Mus musculus Exosome complex component RRP45 (Exosc9)

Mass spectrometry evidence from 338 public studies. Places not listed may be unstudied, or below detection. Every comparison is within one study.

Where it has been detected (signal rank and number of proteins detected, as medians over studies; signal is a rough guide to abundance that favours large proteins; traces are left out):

• blood myeloid cells [#1300 of 6000 (1 study)]
• ML-1 cells [#1400 of 7000 (1 study)]
• pluripotent stem cells [#1500 of 7000 (1 study)]
• E0771 cells [#1400 of 6000 (1 study)]
• lung adenocarcinoma cells [#1400 of 5500 (1 study)]
• sciatic nerve [#1500 of 7000 (3 studies, 1400 to 4500)]
• CD8+ T cells [#1500 of 6500 (13 studies, middle half 1400 to 1700)]
• J774A.1 cells [#1400 of 5900 (1 study)]
• activated CD4+ T cells [#1300 of 4600 (2 studies, 1000 to 1500)]
• muscle satellite cells [#990 of 2700 (1 study)]
• MH22a cells [#1600 of 6300 (1 study)]
• C2C12 myotubes [#1400 of 5300 (2 studies, 300 to 2600)]
• blastocyst [#1400 of 4400 (3 studies, 1000 to 2600)]
• B16-F10 cells [#1800 of 7400 (1 study)]
• spleen B cells [#1600 of 5900 (2 studies, 1500 to 1800)]
• IMG microglial cells [#1900 of 7700 (2 studies, 1600 to 2200)]
• marginal zone B cells [#1500 of 4900 (1 study)]
• splenic marginal zone B cells [#1500 of 4900 (1 study)]
• cytotoxic T cells [#1800 of 6600 (5 studies, 1500 to 1900)]
• head [#1700 of 5800 (1 study)]
• hepatoma cells [#2100 of 8600 (1 study)]
• leukemia stem cells [#1800 of 6100 (2 studies, 1500 to 2000)]
• CD4+ T cells [#1900 of 6600 (8 studies, middle half 1600 to 2300)]
• neural stem cells [#1800 of 6200 (2 studies, 1600 to 2100)]
• activated splenocytes [#1700 of 5000 (1 study)]
• spleen T cells [#1400 of 3300 (1 study)]
• neuroblastoma tumor [#2200 of 8200 (2 studies, 1400 to 2900)]
• activated B cells [#2100 of 7800 (2 studies, 2000 to 2300)]
• Hepa 1-6 cells [#1900 of 6100 (2 studies, 1200 to 2600)]
• T-cell blasts [#1600 of 4100 (1 study)]
• Neuro-2a cells [#2100 of 6900 (3 studies, 1500 to 2100)]
• B cells [#1900 of 6000 (3 studies, 1400 to 3300)]
• inhibitory forebrain neurons [#1600 of 3800 (1 study)]
• MEF cells [#1800 of 5100 (1 study)]
• Y1 cells [#1500 of 3400 (1 study)]
• mIMCD-3 cells [#1800 of 5100 (2 studies, 1700 to 1900)]
• splenic red pulp macrophages [#2100 of 6400 (1 study)]
• RAW264.7 cells [#1900 of 5300 (3 studies, 1800 to 1900)]
• embryonic stem cells [#1900 of 5000 (23 studies, middle half 1600 to 2200)]
• immortalized bone marrow-derived macrophages [#1900 of 5400 (2 studies, 1600 to 2200)]
• gastruloids [#1900 of 5000 (1 study)]
• embryonic fibroblasts [#2200 of 6400 (16 studies, middle half 2000 to 3100)]
• natural killer cells [#1800 of 4600 (2 studies, 1600 to 2100)]
• jejunum [#2000 of 5400 (3 studies, 1900 to 3600)]
• spinal cord macrophages [#2500 of 8400 (1 study)]
• thymus [#2400 of 7800 (3 studies, 2000 to 2800)]
• blood progenitor cells [#2500 of 8300 (1 study)]
• naive CD8+ T cells [#1900 of 4700 (2 studies, 1600 to 2200)]
• lymph node T cells [#2300 of 7000 (1 study)]
• peritoneal macrophages [#2300 of 6800 (1 study)]
• colon epithelium (Mus musculus with Citrobacter rodentium) [#2200 of 6300 (1 study)]
• anterior presomitic mesoderm [#2400 of 7500 (1 study)]
• LLC cells [#2100 of 5500 (1 study)]
• forebrain excitatory neurons [#1900 of 4700 (1 study)]
• retinal progenitor cells [#2000 of 4700 (1 study)]
• muscle stem cells [#2200 of 5900 (2 studies, 1700 to 2600)]
• posterior presomitic mesoderm [#2400 of 7400 (1 study)]
• paw skin [#2400 of 6900 (2 studies, 2300 to 2400)]
• kidney medullary cells [#1900 of 4200 (1 study)]
• somites [#2500 of 7500 (1 study)]
• embryo [#2200 of 5400 (2 studies, 1700 to 2600)]
• NSC-34 cells [#2400 of 6300 (1 study)]
• preCFU-E bone marrow progenitors [#2000 of 4400 (1 study)]
• microglia [#2300 of 6100 (8 studies, middle half 1400 to 2800)]
• spleen [#2500 of 7000 (10 studies, middle half 2100 to 2600)]
• CLU177 cells [#1900 of 4100 (1 study)]
• pancreatic epithelial cells [#2200 of 5400 (1 study)]
• T cells [#2400 of 6100 (3 studies, 1800 to 2800)]
• naive CD4+ T cells [#1900 of 3800 (3 studies, 1700 to 2100)]
• small cell lung cancer cells [#2300 of 5700 (1 study)]
• ovary [#2800 of 7900 (1 study)]
• mini-oocytes [#2400 of 6000 (1 study)]
• retina [#2400 of 6100 (5 studies, 2200 to 3300)]
• BMA3.1A7 cells [#2400 of 5500 (1 study)]
• preMegE bone marrow progenitors [#2100 of 4200 (1 study)]
• kidney tubules [#2700 of 6600 (1 study)]
• cortical neurons [#2600 of 6200 (2 studies, 1800 to 3400)]
• RAW264.7 cells (Mus musculus with Streptococcus suis) [#1800 of 2800 (1 study)]
• KPK cells [#2000 of 3700 (1 study)]
• Th2 cells [#2800 of 7200 (2 studies, 2700 to 2900)]
• midbrain [#2400 of 5100 (1 study)]
• reticulocytes [#1600 of 2500 (1 study)]
• Paneth cells [#2300 of 4600 (1 study)]
• N9 microglia [#2700 of 6300 (1 study)]
• intestinal epithelial cells [#2900 of 7300 (1 study)]
• spinal cord neural stem cells [#2500 of 5400 (1 study)]
• colon [#3200 of 8800 (3 studies, 1100 to 3800)]
• bone marrow inflammatory monocytes [#2800 of 6700 (1 study)]
• testis [#3000 of 7800 (4 studies, 2300 to 4700)]
• AML12 cells [#2200 of 4100 (3 studies, 2000 to 2300)]
• immortalized macrophages [#2400 of 4900 (1 study)]
• neocortex [#2400 of 5100 (1 study)]
• Paneth cells (Mus musculus with Salmonella enterica) [#2300 of 4600 (1 study)]
• podocytes [#3000 of 7400 (1 study)]
• pancreatic cancer cells [#2900 of 7100 (1 study)]
• tenocytes [#2800 of 6200 (1 study)]
• glomeruli [#3500 of 9700 (1 study)]
• spinal cord stem cell cultures [#2500 of 4900 (1 study)]
• mammary tumor cells [#1800 of 2700 (1 study)]
• large intestine [#3000 of 7300 (1 study)]
• dorsal root ganglion [#3400 of 8800 (2 studies, 2400 to 4300)]
• subcutaneous white adipose tissue [#3000 of 7100 (2 studies, 3000 to 3100)]
• peritoneal exudate cells [#2500 of 4700 (1 study)]
• intestinal organoids [#2600 of 5300 (2 studies, 2600 to 2700)]
• AML cells [#2700 of 5600 (1 study)]
• oocytes [#2500 of 4700 (2 studies, 2300 to 2600)]
• neural retina [#2900 of 6200 (2 studies, 2400 to 3300)]
• bone marrow pro/pre-B cells [#2300 of 4200 (1 study)]
• hepatocytes [#3000 of 6600 (3 studies, 1300 to 3500)]
• late 1-cell embryo [#2700 of 5200 (2 studies, 2200 to 3100)]
• embryo head [#3200 of 7400 (1 study)]
• spermatocytes [#3100 of 7000 (1 study)]
• γδT17 cells [#2900 of 6100 (1 study)]
• embryonic cerebral cortex [#2900 of 6200 (2 studies, 2400 to 3400)]
• nucleus pulposus [#2400 of 4300 (1 study)]
• GT1-7 cells [#2500 of 4200 (1 study)]
• NIH-3T3 cells [#2900 of 5700 (5 studies, 2400 to 3100)]
• Ba/F3 cells [#2900 of 5700 (1 study)]
• stomach [#3400 of 7700 (3 studies, 2900 to 4800)]
• MII oocytes [#2800 of 5200 (2 studies, 2100 to 3500)]
• KP-1 cells [#2300 of 3600 (1 study)]
• cultured microglia [#3200 of 7000 (1 study)]
• alveolar macrophages [#2400 of 4000 (1 study)]
• macrophages [#2900 of 5500 (2 studies, 2800 to 3000)]
• pancreatic cancer organoids [#2800 of 5100 (1 study)]
• intestine [#3400 of 7800 (2 studies, 2800 to 4000)]
• NCU10K cells [#2300 of 3600 (1 study)]
• CGR8 cells [#3000 of 6000 (1 study)]
• spermatogonia [#3000 of 5900 (2 studies, 2500 to 3600)]
• late 2-cell embryo [#2800 of 5200 (2 studies, 2500 to 3200)]
• iKras PDAC cells [#2800 of 5100 (1 study)]
• cerebellum [#3100 of 6300 (2 studies, 2800 to 3500)]
• small intestine epithelium [#2600 of 4200 (2 studies, 2200 to 3000)]
• lineage-negative bone marrow cells [#2500 of 4000 (1 study)]
• BV-2 cells [#3100 of 6200 (3 studies, 2600 to 4100)]
• fibroblasts [#3200 of 6400 (2 studies, 2600 to 3800)]
• MutuDC cells [#3200 of 6400 (1 study)]
• Pfa1 cells [#2600 of 4100 (1 study)]
• bone marrow [#3500 of 7600 (2 studies, 3000 to 4000)]
• cortical GFP-negative cells [#2600 of 3900 (2 studies, 2100 to 3000)]
• gonadal white adipocytes [#3600 of 7600 (1 study)]
• pancreatic islets [#3800 of 8400 (3 studies, 3600 to 5200)]
• gonadal adipose tissue [#3300 of 6400 (1 study)]
• small intestine [#3200 of 6000 (2 studies, 2900 to 3500)]
• subcutaneous adipose tissue [#3300 of 6200 (2 studies, 2400 to 4200)]
• primary myoblasts [#3000 of 5000 (2 studies, 2200 to 3700)]
• bEnd.3 cells [#3100 of 5300 (2 studies, 2700 to 3400)]
• full-grown oocytes [#2700 of 4200 (1 study)]
• pancreas [#3700 of 7400 (2 studies, 3500 to 3800)]
• visceral adipose tissue [#4000 of 8700 (1 study)]
• B16 cells [#3200 of 5600 (1 study)]
• kidney [#3400 of 6300 (10 studies, middle half 3200 to 4200)]
• lung [#3600 of 6800 (8 studies, middle half 3400 to 3700)]
• astrocytes [#3600 of 6800 (2 studies, 3400 to 3700)]
• peritoneal mast cells [#3000 of 4700 (1 study)]
• bone marrow monocytes [#2800 of 4100 (1 study)]
• liver [#3400 of 6100 (32 studies, middle half 3200 to 3800)]
• primary neurons [#4200 of 9200 (1 study)]
• liver endothelial cells [#2800 of 4100 (1 study)]
• thoracic aorta [#3900 of 7900 (1 study)]
• lung neutrophils [#2900 of 4200 (1 study)]
• forebrain [#3900 of 7600 (1 study)]
• lung tumor [#3000 of 4400 (1 study)]
• bone marrow-derived macrophages [#3600 of 6300 (6 studies, 2200 to 5400)]
• glomerulus [#3600 of 6200 (2 studies, 2600 to 4500)]
• round spermatids [#3500 of 6100 (2 studies, 3300 to 3800)]
• Hoxb8 progenitor cells [#3100 of 4800 (1 study)]
• C2C12 cells [#3900 of 7200 (1 study)]
• ileum [#3600 of 6100 (1 study)]
• preosteoclasts [#3500 of 5600 (1 study)]
• cancer-associated fibroblasts [#3500 of 5500 (1 study)]
• brain [#4200 of 7600 (5 studies, 3500 to 5700)]
• cerebral cortex [#4000 of 7000 (3 studies, 3900 to 4400)]
• soleus muscle [#3300 of 4800 (1 study)]
• cardiac outflow tract [#3800 of 6200 (1 study)]
• LM3 cells [#3700 of 5800 (1 study)]
• colon epithelial cells [#4200 of 7300 (2 studies, 4100 to 4300)]
• hematopoietic progenitor cells [#4100 of 6600 (1 study)]
• cortical astrocytes [#4000 of 6500 (1 study)]
• diaphragm [#3900 of 6100 (1 study)]
• forearm bone [#4000 of 6400 (1 study)]
• brown adipose tissue [#4500 of 7900 (1 study)]
• MIN6 cells [#4600 of 8300 (1 study)]
• striatum [#4300 of 7200 (4 studies, 2500 to 5400)]
• skeletal muscle [#4400 of 7500 (2 studies, 4000 to 4800)]
• distal colon [#4000 of 6000 (1 study)]
• pelvis [#4100 of 6100 (1 study)]
• lung fibroblasts [#4400 of 7100 (1 study)]
• hippocampus [#4600 of 7300 (5 studies, 3700 to 5100)]
• kidney glomerulus [#5100 of 8800 (1 study)]
• mast cells [#4400 of 6600 (1 study)]
• femur [#4400 of 6200 (1 study)]
• hippocampal neurons [#5000 of 7300 (2 studies, 4600 to 5300)]

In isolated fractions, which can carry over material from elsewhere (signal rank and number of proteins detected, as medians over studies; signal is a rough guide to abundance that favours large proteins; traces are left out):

• embryonic stem cells, nucleus [#1200 of 6700 (1 study)]
• embryonic stem cells, chromatin [#940 of 3900 (4 studies, 350 to 960)]
• pluripotent stem cells, chromatin [#1100 of 5600 (1 study)]
• C2C12 cells, nucleus [#1300 of 5800 (1 study)]
• bone marrow, cytoplasm [#1600 of 7300 (1 study)]
• brain microvessels, microvascular fragments [#2300 of 9100 (1 study)]

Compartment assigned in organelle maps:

• nucleus, non-chromatin [E14TG2a cells]
• nucleus [liver]

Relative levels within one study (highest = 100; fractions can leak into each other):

• morula 100, blastocyst 97, late 1-cell embryo 60, 4-cell embryo 59, down to 8-cell embryo 42
• microglia 100, BV-2 cells 35, cultured microglia 19
• sciatic nerve 100, dorsal root ganglion 49, paw skin 49, dorsal spinal cord 10
• fractions of 4T1 cells: small extracellular vesicles 100, large extracellular vesicles 73, 2800 g pellet 71, blebbisomes 28

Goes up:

• 1 µM angiotensin II vs control, in small extracellular vesicles from mouse brain endothelial cells: 1.6× (n=3)
• day 3 vs day 0 of reprogramming, wild-type, in mouse embryonic fibroblasts and early iPSC colonies during reprogramming with Yamanaka factors: 1.7× (n=3)
• 4F mini-oocytes (day 21) vs in vivo fully grown oocytes, in oocyte-like cells (mini-oocytes) induced in culture from mouse embryonic stem cells vs fully grown oocytes collected from ovaries of mice: 1.9× (n=3)
• 8F mini-oocytes (day 21) vs in vivo fully grown oocytes, in oocyte-like cells (mini-oocytes) induced in culture from mouse embryonic stem cells vs fully grown oocytes collected from ovaries of mice: 1.7× (n=3)
• 10% vs 1% fetal calf serum (48 h), in mouse NIH 3T3 fibroblasts: 2.7× (n=3)
• cycloheximide vs control, in mouse NIH/3T3 fibroblasts: 1.5× (n=4)
• IFN-γ and LPS (24 h) vs untreated, in mouse RAW264.7 macrophage cell line: 3.2× (n=3, technical repeats)

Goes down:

• midostaurin (100 nM, 24 h) vs untreated, in subcellular fractions of mouse Ba/F3 cells expressing FLT3-ITD in the juxtamembrane domain: 2.5× (n=4)
• Compound 27 Elovl1 inhibitor (5 days) vs vehicle, in cytoplasmic fraction of bone marrow cells from INR leukemic mice co-cultured with bone marrow endothelial cells: 1.7× (n=3)
• 4 weeks vs 1 week of age, in brain of C57BL/6J mice: 2× (n=9)
• PD184352 (2 uM) vs no inhibitor, both GP33-stimulated for 24 h, in CD8 T cells sorted from lymph nodes of P14 TCR-transgenic mice after in vitro peptide stimulation: 1.5× (n=3)
• CD3/CD28 stimulation for 48 h vs not stimulated, Foxk1 knockout, in CD8+ T cells from wild-type mice: 1.6× (n=4)
• C. rodentium-attached vs non-attached cells, wild-type infection at 6 dpi, in EpCAM+ colonic epithelial cells sorted from distal colon of C57BL/6 mice: 1.5× (n=3)
• C. rodentium-attached vs non-attached cells, CRM12 infection at 6 dpi, in EpCAM+ colonic epithelial cells sorted from distal colon of C57BL/6 mice: 1.4× (n=3)
• day 4 neutrophils vs day 0 progenitors, control cells, in neutrophils differentiated from mouse Hoxb8 cells for 4 days vs mouse Hoxb8 cell-derived progenitors, before differentiation: 2.7× (n=3)
• 4 weeks vs 1 week of age, in kidney of C57BL/6J mice: 1.7× (n=10)
• ethanol vs untreated, in wild-type cells, in mouse kidney medullary (KM) cells: 1.8× (n=3)
• ethanol vs untreated, in Bbs4 knockout cells, in mouse kidney medullary (KM) cells: 2× (n=3)
• postnatal day 1 vs embryonic day 15.5, wild type, in whole lenses of postnatal day 1 C57BL/6J mice vs whole lenses of embryonic day 15.5 C57BL/6J mice: 1.3× (n=3)
• postnatal day 5 vs day 2, in oocytes isolated from mouse ovaries: 2.1× (n=6)

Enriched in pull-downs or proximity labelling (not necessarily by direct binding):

• DIS3L-GFP pull-down vs wild-type mock pull-down, in anti-GFP pull-downs from liver of Dis3l-GFP knock-in mice and wild-type mice: quantified only in Liver DIS3L-GFP (n=2)
• BMAL1 pull-down vs IgG control, ZT7, in chromatin immunoprecipitates from formaldehyde-crosslinked lung of C57BL/6N mice: quantified only in BMAL1 ZT7 (n=3)

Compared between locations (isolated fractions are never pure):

• brain capillary fraction vs whole brain lysate, in Mus musculus: 3.1× higher (n=4)
• dorsal spinal cord vs dorsal root ganglia, in Mus musculus: 4.8× lower (n=6)
• kidney vs liver, ZT4, in Mus musculus nuclear extract: 2.5× lower (n=3)
• lung vs liver, ZT7, in Mus musculus nuclear extract: 2× lower (n=3)
• nucleus vs whole cell input, in mouse neural stem cells: 1.6× higher (n=4)

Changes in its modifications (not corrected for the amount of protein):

• S306 phosphorylation (Q9JHI7): etoposide (0.5 µM, 4 h) vs untreated, in mouse embryonic stem cells grown in SILAC medium: 2.9× lower (n=2)
• S393 and/or S395 phosphorylation (Q9JHI7): JAK2 V617F vs wild-type JAK2, both untreated, in mouse Ba/F3 pro-B cells expressing JAK2: 1.8× higher (n=4)
• S393 and/or S395 phosphorylation (Q9JHI7): EPO vs untreated, wild-type JAK2, in mouse Ba/F3 pro-B cells expressing JAK2: 2.1× lower (n=4)
• S393 and/or S395 phosphorylation (Q9JHI7): ruxolitinib and EPO vs EPO alone, wild-type JAK2, in mouse Ba/F3 pro-B cells expressing JAK2: 2.4× higher (n=4)
• S417 phosphorylation (Q9JHI7): pilocarpine-induced status epilepticus vs mock treatment, both 4 h after, diazepam given to both, in hippocampus of adult male C57BL/6N mice: 1.7× lower (n=4)
• T416 phosphorylation (Q9JHI7): pilocarpine-induced status epilepticus vs mock treatment, both 4 h after, diazepam given to both, in hippocampus of adult male C57BL/6N mice: 1.5× lower (n=4)